# Bacillus subtilis cheW, Chemotaxis protein CheW

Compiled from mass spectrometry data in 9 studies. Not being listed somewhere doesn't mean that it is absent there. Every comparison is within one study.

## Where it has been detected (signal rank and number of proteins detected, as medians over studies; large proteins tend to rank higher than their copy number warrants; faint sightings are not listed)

- pellicle biofilm — no. 610 of 2500 (1 study)
- cultured cells — no. 610 of 1700 (7 studies, 340 to 1000)
- spores — no. 750 of 1800 (1 study)

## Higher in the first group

- transition phase vs late exponential phase, wild type, in Bacillus subtilis 168 cells grown in LB: 1.9-fold (n=4)
- transition phase vs late exponential phase, ymcA deletion, in Bacillus subtilis 168 cells grown in LB: 1.8-fold (n=4)

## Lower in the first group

- rsbRA and rsbS stop codons with other stressosome component deletions vs wild type, untreated, in Bacillus subtilis PY79 cells with stop codons in rsbRA and rsbS and deletion of other stressosome components vs Bacillus subtilis PY79 wild-type cells: 1.6-fold (n=3)
- ymcA deletion vs wild type, late exponential phase, in Bacillus subtilis 168 cells grown in LB: 3.1-fold (n=4)
- 20 h vs 8 h of biofilm growth, in pellicle biofilm of Bacillus subtilis NCIB 3610: 4.3-fold (n=3)
- 32 h vs 8 h of biofilm growth, in pellicle biofilm of Bacillus subtilis NCIB 3610: 5.1-fold (n=3)